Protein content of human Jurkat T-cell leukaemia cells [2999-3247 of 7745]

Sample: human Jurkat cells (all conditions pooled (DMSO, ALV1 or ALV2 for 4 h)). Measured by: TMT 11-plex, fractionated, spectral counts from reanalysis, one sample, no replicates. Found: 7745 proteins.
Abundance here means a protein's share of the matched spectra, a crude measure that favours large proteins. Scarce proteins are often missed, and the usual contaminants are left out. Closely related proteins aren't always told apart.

2999. Splicing factor ESS-2 homolog (ESS2) — 95 ppm
3000. Cell division cycle-associated 7-like protein (CDCA7L) — 95 ppm
3001. Peptide-N(4)-(N-acetyl-beta-glucosaminyl)asparagine amidase (NGLY1) — 95 ppm
3002. EARP and GARP complex-interacting protein 1 (EIPR1) — 95 ppm
3003. MAP kinase-activated protein kinase 3 (MAPKAPK3) — 95 ppm
3004. Testis-expressed protein 10 (TEX10) — 95 ppm
3005. Protein arginine N-methyltransferase 3 (PRMT3) — 95 ppm
3006. Thioredoxin domain-containing protein 9 (TXNDC9) — 95 ppm
3007. Armadillo repeat-containing protein 1 (ARMC1) — 95 ppm
3008. Guanine nucleotide-binding protein G(q) subunit alpha (GNAQ) — 95 ppm
3009. Bromodomain-containing protein 8 (BRD8) — 95 ppm
3010. Pseudouridylate synthase 1 homolog (PUS1) — 95 ppm
3011. Zinc finger MYM-type protein 1 (ZMYM1) — 95 ppm
3012. Oligoribonuclease, mitochondrial (REXO2) — 95 ppm
3013. Roquin-1 (RC3H1) — 95 ppm
3014. Craniofacial development protein 1 (CFDP1) — 95 ppm
3015. PIH1 domain-containing protein 1 (PIH1D1) — 95 ppm
3016. Single-stranded DNA-binding protein, mitochondrial (SSBP1) — 95 ppm
3017. Cation-dependent mannose-6-phosphate receptor (M6PR) — 95 ppm
3018. U3 small nucleolar ribonucleoprotein protein MPP10 (MPHOSPH10) — 95 ppm
3019. Coiled-coil domain-containing protein 9 (CCDC9) — 95 ppm
3020. Non-receptor tyrosine-protein kinase TYK2 (TYK2) — 95 ppm
3021. DNA-3-methyladenine glycosylase (MPG) — 91 ppm
3022. Zinc finger protein Helios (IKZF2) — 91 ppm
3023. Transmembrane protein 33 (TMEM33) — 91 ppm
3024. Peroxisomal acyl-coenzyme A oxidase 1 (ACOX1) — 91 ppm
3025. Protein FAM98A (FAM98A) — 91 ppm
3026. Beta-2-syntrophin (SNTB2) — 91 ppm
3027. Mediator of RNA polymerase II transcription subunit 16 (MED16) — 91 ppm
3028. Serine/threonine-protein phosphatase PP1-beta catalytic subunit (PPP1CB) — 91 ppm
3029. Mitogen-activated protein kinase kinase kinase 7 (MAP3K7) — 91 ppm
3030. Myotrophin (MTPN) — 91 ppm
3031. Protein HGH1 homolog (HGH1) — 91 ppm
3032. Dynein light chain 2, cytoplasmic (DYNLL2) — 91 ppm
3033. Protein capicua homolog (CIC) — 91 ppm
3034. E3 ubiquitin-protein ligase RING2 (RNF2) — 91 ppm
3035. LEM domain-containing protein 2 (LEMD2) — 91 ppm
3036. TGF-beta-activated kinase 1 and MAP3K7-binding protein 1 (TAB1) — 91 ppm
3037. Segment polarity protein dishevelled homolog DVL-2 (DVL2) — 91 ppm
3038. Arf-GAP domain and FG repeat-containing protein 1 (AGFG1) — 91 ppm
3039. Melanoma inhibitory activity protein 2 (MIA2) — 91 ppm
3040. BMP-2-inducible protein kinase (BMP2K) — 91 ppm
3041. Homer protein homolog 1 (HOMER1) — 91 ppm
3042. Microtubule-associated serine/threonine-protein kinase 3 (MAST3) — 91 ppm
3043. Poly(A) polymerase alpha (PAPOLA) — 91 ppm
3044. Rho GTPase-activating protein 1 (ARHGAP1) — 91 ppm
3045. Nucleoporin NUP35 (NUP35) — 91 ppm
3046. Immunoglobulin superfamily member 8 (IGSF8) — 91 ppm
3047. Dipeptidyl peptidase 8 (DPP8) — 91 ppm
3048. Acidic fibroblast growth factor intracellular-binding protein (FIBP) — 91 ppm
3049. Glutathione S-transferase Mu 3 (GSTM3) — 91 ppm
3050. Copper transport protein ATOX1 (ATOX1) — 91 ppm
3051. GDP-L-fucose synthase (GFUS) — 91 ppm
3052. G2 and S phase-expressed protein 1 (GTSE1) — 91 ppm
3053. Protein phosphatase 1B (PPM1B) — 91 ppm
3054. Disabled homolog 2-interacting protein (DAB2IP) — 91 ppm
3055. Kinesin-like protein KIF7 (KIF7) — 91 ppm
3056. Cullin-associated NEDD8-dissociated protein 2 (CAND2) — 91 ppm
3057. Queuine tRNA-ribosyltransferase catalytic subunit 1 (QTRT1) — 91 ppm
3058. Apoptotic protease-activating factor 1 (APAF1) — 91 ppm
3059. AP-1 complex subunit gamma-like 2 (AP1G2) — 91 ppm
3060. Gamma-glutamylcyclotransferase (GGCT) — 91 ppm
3061. Protein SAAL1 (SAAL1) — 91 ppm
3062. Peroxisomal 2,4-dienoyl-CoA reductase [(3E)-enoyl-CoA-producing] (DECR2) — 91 ppm
3063. Diacylglycerol kinase eta (DGKH) — 91 ppm
3064. S1 RNA-binding domain-containing protein 1 (SRBD1) — 91 ppm
3065. WAS/WASL-interacting protein family member 1 (WIPF1) — 91 ppm
3066. F-actin-capping protein subunit alpha-2 (CAPZA2) — 91 ppm
3067. T-cell surface glycoprotein CD3 zeta chain (CD247) — 91 ppm
3068. Proteasome subunit beta type-6 (PSMB6) — 91 ppm
3069. Protein NDRG1 (NDRG1) — 91 ppm
3070. E3 ubiquitin-protein ligase Hakai (CBLL1) — 91 ppm
3071. DNA-directed RNA polymerase, mitochondrial (POLRMT) — 91 ppm
3072. Lysine-specific demethylase 4A (KDM4A) — 91 ppm
3073. Exosome complex component CSL4 (EXOSC1) — 91 ppm
3074. Histone deacetylase 3 (HDAC3) — 91 ppm
3075. Malonyl-CoA-acyl carrier protein transacylase, mitochondrial (MCAT) — 91 ppm
3076. Serine/threonine-protein kinase 38 (STK38) — 91 ppm
3077. Proteasomal ATPase-associated factor 1 (PAAF1) — 91 ppm
3078. Cyclin-H (CCNH) — 91 ppm
3079. Ras-related GTP-binding protein C (RRAGC) — 91 ppm
3080. High mobility group nucleosome-binding domain-containing protein 5 (HMGN5) — 91 ppm
3081. Dr1-associated corepressor (DRAP1) — 91 ppm
3082. PAN2-PAN3 deadenylation complex catalytic subunit PAN2 (PAN2) — 91 ppm
3083. Calcium/calmodulin-dependent protein kinase type 1D (CAMK1D) — 91 ppm
3084. Dual specificity mitogen-activated protein kinase kinase 7 (MAP2K7) — 91 ppm
3085. NADH dehydrogenase [ubiquinone] 1 beta subcomplex subunit 10 (NDUFB10) — 91 ppm
3086. Copine-1 (CPNE1) — 91 ppm
3087. Retinoid-inducible serine carboxypeptidase (SCPEP1) — 91 ppm
3088. E3 ubiquitin-protein ligase PPP1R11 (PPP1R11) — 91 ppm
3089. CCHC-type zinc finger nucleic acid binding protein (CNBP) — 91 ppm
3090. Nucleoside diphosphate kinase homolog 7 (NME7) — 91 ppm
3091. DNA-directed RNA polymerase II subunit GRINL1A (POLR2M) — 91 ppm
3092. Transcription factor Gibbin (AHDC1) — 91 ppm
3093. DNA-directed RNA polymerase III subunit RPC4 (POLR3D) — 91 ppm
3094. Tyrosine-protein kinase Fer (FER) — 91 ppm
3095. Phosphoenolpyruvate carboxykinase [GTP], mitochondrial (PCK2) — 91 ppm
3096. Eukaryotic translation elongation factor 1 epsilon-1 (EEF1E1) — 91 ppm
3097. Telomerase Cajal body protein 1 (WRAP53) — 91 ppm
3098. Charged multivesicular body protein 5 (CHMP5) — 91 ppm
3099. Uveal autoantigen with coiled-coil domains and ankyrin repeats (UACA) — 91 ppm
3100. Cyclin-A2 (CCNA2) — 91 ppm
3101. Spindlin-1 (SPIN1) — 87 ppm
3102. Oxaloacetate tautomerase FAHD2A, mitochondrial (FAHD2A) — 87 ppm
3103. SWI/SNF-related matrix-associated actin-dependent regulator of chromatin subfamily A member 2 (SMARCA2) — 87 ppm
3104. E3 ubiquitin-protein ligase RNF123 (RNF123) — 87 ppm
3105. Tyrosine-protein phosphatase non-receptor type 9 (PTPN9) — 87 ppm
3106. Transcription factor A, mitochondrial (TFAM) — 87 ppm
3107. Rab GTPase-binding effector protein 2 (RABEP2) — 87 ppm
3108. Angiogenic factor with G patch and FHA domains 1 (AGGF1) — 87 ppm
3109. Protein misato homolog 1 (MSTO1) — 87 ppm
3110. Cysteine and glycine-rich protein 1 (CSRP1) — 87 ppm
3111. Protein pelota homolog (PELO) — 87 ppm
3112. NEDD8-conjugating enzyme Ubc12 (UBE2M) — 87 ppm
3113. Peroxisomal membrane protein PEX14 (PEX14) — 87 ppm
3114. Sin3 histone deacetylase corepressor complex component SDS3 (SUDS3) — 87 ppm
3115. Centrosomal protein of 55 kDa (CEP55) — 87 ppm
3116. Phosphatidylinositol 5-phosphate 4-kinase type-2 alpha (PIP4K2A) — 87 ppm
3117. PHD finger protein 20 (PHF20) — 87 ppm
3118. Protein HEXIM1 (HEXIM1) — 87 ppm
3119. Polyribonucleotide 5'-hydroxyl-kinase Clp1 (CLP1) — 87 ppm
3120. GAS2-like protein 1 (GAS2L1) — 87 ppm
3121. TELO2-interacting protein 2 (TTI2) — 87 ppm
3122. Actin-related protein 8 (ACTR8) — 87 ppm
3123. Metal transporter CNNM3 (CNNM3) — 87 ppm
3124. Cap-specific mRNA (nucleoside-2'-O-)-methyltransferase 2 (CMTR2) — 87 ppm
3125. DNA replication complex GINS protein PSF3 (GINS3) — 87 ppm
3126. Bridging integrator 2 (BIN2) — 87 ppm
3127. BRISC complex subunit Abraxas 2 (ABRAXAS2) — 87 ppm
3128. PAN2-PAN3 deadenylation complex subunit PAN3 (PAN3) — 87 ppm
3129. Polymerase delta-interacting protein 2 (POLDIP2) — 87 ppm
3130. CAAX prenyl protease 1 homolog (ZMPSTE24) — 87 ppm
3131. Casein kinase I isoform epsilon (CSNK1E) — 87 ppm
3132. Phosphatidylserine lipase ABHD16A (ABHD16A) — 87 ppm
3133. Terminal nucleotidyltransferase 4B (TENT4B) — 87 ppm
3134. Large ribosomal subunit protein uL11m (MRPL11) — 87 ppm
3135. Protein Njmu-R1 (C17orf75) — 87 ppm
3136. Methylcrotonoyl-CoA carboxylase beta chain, mitochondrial (MCCC2) — 87 ppm
3137. ADP-ribosylation factor-binding protein GGA1 (GGA1) — 87 ppm
3138. mRNA (2'-O-methyladenosine-N(6)-)-methyltransferase (PCIF1) — 87 ppm
3139. Histone H3.1 (H3C1) — 87 ppm
3140. Phosphoribosyl pyrophosphate synthase-associated protein 1 (PRPSAP1) — 87 ppm
3141. Protein Wiz (WIZ) — 87 ppm
3142. Exosome complex component RRP4 (EXOSC2) — 87 ppm
3143. Phosphomevalonate kinase (PMVK) — 87 ppm
3144. Four and a half LIM domains protein 1 (FHL1) — 87 ppm
3145. Thymocyte selection-associated high mobility group box protein TOX (TOX) — 87 ppm
3146. Ubiquitin-conjugating enzyme E2 G1 (UBE2G1) — 87 ppm
3147. Mitogen-activated protein kinase kinase kinase 2 (MAP3K2) — 87 ppm
3148. Intercellular adhesion molecule 3 (ICAM3) — 87 ppm
3149. Replication termination factor 2 (RTF2) — 87 ppm
3150. Caspase-6 (CASP6) — 87 ppm
3151. Transcription initiation factor IIE subunit beta (GTF2E2) — 87 ppm
3152. Beta-hexosaminidase subunit alpha (HEXA) — 87 ppm
3153. Cyclin-dependent kinase 5 (CDK5) — 87 ppm
3154. Leucine zipper putative tumor suppressor 1 (LZTS1) — 87 ppm
3155. Zinc finger protein RFP (TRIM27) — 87 ppm
3156. Mitogen-activated protein kinase 9 (MAPK9) — 87 ppm
3157. Zinc finger and BTB domain-containing protein 10 (ZBTB10) — 87 ppm
3158. 45 kDa calcium-binding protein (SDF4) — 87 ppm
3159. Serine/arginine repetitive matrix protein 1 (SRRM1) — 87 ppm
3160. Poly(rC)-binding protein 3 (PCBP3) — 87 ppm
3161. Receptor-type tyrosine-protein phosphatase kappa (PTPRK) — 87 ppm
3162. Ral GTPase-activating protein subunit alpha-2 (RALGAPA2) — 87 ppm
3163. GTP:AMP phosphotransferase AK3, mitochondrial (AK3) — 87 ppm
3164. Procollagen-lysine,2-oxoglutarate 5-dioxygenase 1 (PLOD1) — 87 ppm
3165. Mis18-binding protein 1 (MIS18BP1) — 87 ppm
3166. Chromodomain-helicase-DNA-binding protein 9 (CHD9) — 87 ppm
3167. BRCA2-interacting transcriptional repressor EMSY (EMSY) — 87 ppm
3168. DNA mismatch repair protein Msh6 (MSH6) — 87 ppm
3169. PDZ and LIM domain protein 2 (PDLIM2) — 87 ppm
3170. Kinesin-like protein KIF18A (KIF18A) — 87 ppm
3171. Centrosomal protein of 128 kDa (CEP128) — 87 ppm
3172. Mediator of RNA polymerase II transcription subunit 13 (MED13) — 87 ppm
3173. Tetratricopeptide repeat protein 21B (TTC21B) — 87 ppm
3174. Bifunctional methylenetetrahydrofolate dehydrogenase/cyclohydrolase, mitochondrial (MTHFD2) — 87 ppm
3175. UV radiation resistance-associated gene protein (UVRAG) — 87 ppm
3176. TSC22 domain family protein 4 (TSC22D4) — 87 ppm
3177. DnaJ homolog subfamily C member 10 (DNAJC10) — 87 ppm
3178. Merlin (NF2) — 87 ppm
3179. Rho GTPase-activating protein 5 (ARHGAP5) — 87 ppm
3180. Mitochondrial 2-oxoglutarate/malate carrier protein (SLC25A11) — 87 ppm
3181. Bifunctional arginine demethylase and lysyl-hydroxylase JMJD6 (JMJD6) — 87 ppm
3182. Ankyrin repeat and MYND domain-containing protein 2 (ANKMY2) — 87 ppm
3183. Zinc finger protein 654 (ZNF654) — 87 ppm
3184. DNA-directed RNA polymerase I subunit RPA43 (POLR1F) — 87 ppm
3185. Ubiquilin-4 (UBQLN4) — 87 ppm
3186. Coiled-coil domain-containing protein 186 (CCDC186) — 87 ppm
3187. Cytosolic endo-beta-N-acetylglucosaminidase (ENGASE) — 87 ppm
3188. DNA-directed RNA polymerase II subunit RPB3 (POLR2C) — 87 ppm
3189. E3 ubiquitin-protein transferase RMND5A (RMND5A) — 87 ppm
3190. Poly [ADP-ribose] polymerase 2 (PARP2) — 87 ppm
3191. Aryl hydrocarbon receptor nuclear translocator (ARNT) — 87 ppm
3192. Phospholipase DDHD1 (DDHD1) — 87 ppm
3193. Nuclear distribution protein nudE homolog 1 (NDE1) — 87 ppm
3194. Vinexin (SORBS3) — 87 ppm
3195. Long-chain-fatty-acid--CoA ligase 6 (ACSL6) — 87 ppm
3196. E3 ubiquitin-protein ligase RFWD3 (RFWD3) — 87 ppm
3197. Inactive phospholipase C-like protein 2 (PLCL2) — 87 ppm
3198. Apoptosis-stimulating of p53 protein 2 (TP53BP2) — 87 ppm
3199. Rho GTPase-activating protein 11A (ARHGAP11A) — 87 ppm
3200. Palladin (PALLD) — 87 ppm
3201. Adenosine deaminase 2 (ADA2) — 87 ppm
3202. mRNA-decapping enzyme 1B (DCP1B) — 87 ppm
3203. Tetratricopeptide repeat protein 39C (TTC39C) — 87 ppm
3204. Receptor-type tyrosine-protein phosphatase alpha (PTPRA) — 87 ppm
3205. Protein cholesin (CHLSN) — 87 ppm
3206. Protein MAK16 homolog (MAK16) — 87 ppm
3207. Ubiquitin carboxyl-terminal hydrolase CYLD (CYLD) — 87 ppm
3208. Dehydrogenase/reductase SDR family member 6 (BDH2) — 87 ppm
3209. Kinetochore protein Nuf2 (NUF2) — 87 ppm
3210. Ribosyldihydronicotinamide dehydrogenase [quinone] (NQO2) — 87 ppm
3211. Osteoclast-stimulating factor 1 (OSTF1) — 87 ppm
3212. Haloacid dehalogenase-like hydrolase domain-containing 5 (HDHD5) — 87 ppm
3213. UV excision repair protein RAD23 homolog B (RAD23B) — 87 ppm
3214. Acyl-CoA-binding protein (DBI) — 87 ppm
3215. Kin of IRRE-like protein 1 (KIRREL1) — 87 ppm
3216. Large ribosomal subunit protein eL38 (RPL38) — 83 ppm
3217. Tyrosyl-DNA phosphodiesterase 2 (TDP2) — 83 ppm
3218. Pre-mRNA 3'-end-processing factor FIP1 (FIP1L1) — 83 ppm
3219. Endothelial differentiation-related factor 1 (EDF1) — 83 ppm
3220. Abl interactor 1 (ABI1) — 83 ppm
3221. Sulfhydryl oxidase 2 (QSOX2) — 83 ppm
3222. Fumarylacetoacetase (FAH) — 83 ppm
3223. Phosphoserine phosphatase (PSPH) — 83 ppm
3224. Small ribosomal subunit protein uS7m (MRPS7) — 83 ppm
3225. Protein TANC2 (TANC2) — 83 ppm
3226. Metaxin-1 (MTX1) — 83 ppm
3227. DCN1-like protein 1 (DCUN1D1) — 83 ppm
3228. Threonine synthase-like 1 (THNSL1) — 83 ppm
3229. Heat shock factor protein 1 (HSF1) — 83 ppm
3230. Sentrin-specific protease 6 (SENP6) — 83 ppm
3231. Protein LSM14 homolog B (LSM14B) — 83 ppm
3232. Maternal embryonic leucine zipper kinase (MELK) — 83 ppm
3233. Large ribosomal subunit protein mL45 (MRPL45) — 83 ppm
3234. Spastin (SPAST) — 83 ppm
3235. 2-5A-dependent ribonuclease (RNASEL) — 83 ppm
3236. Nucleolus and neural progenitor protein (NEPRO) — 83 ppm
3237. N-acetyltransferase ESCO2 (ESCO2) — 83 ppm
3238. Rho guanine nucleotide exchange factor 12 (ARHGEF12) — 83 ppm
3239. Rho GTPase-activating protein 32 (ARHGAP32) — 83 ppm
3240. Meiotic nuclear division protein 1 homolog (MND1) — 83 ppm
3241. Protein farnesyltransferase/geranylgeranyltransferase type-1 subunit alpha (FNTA) — 83 ppm
3242. Electrogenic aspartate/glutamate antiporter SLC25A12, mitochondrial (SLC25A12) — 83 ppm
3243. Protein cramped-like (CRAMP1) — 83 ppm
3244. Origin recognition complex subunit 1 (ORC1) — 83 ppm
3245. Nucleolar MIF4G domain-containing protein 1 (NOM1) — 83 ppm
3246. LanC-like protein 2 (LANCL2) — 83 ppm
3247. Gigaxonin (GAN) — 83 ppm